== Vanillyl alcohol ==

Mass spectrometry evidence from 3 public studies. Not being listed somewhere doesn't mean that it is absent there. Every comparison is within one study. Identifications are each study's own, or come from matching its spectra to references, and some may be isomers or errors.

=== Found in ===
fruit (Eriobotrya japonica): 1 study
blood serum (Mus musculus): 1 study
urine (Rattus norvegicus): 1 study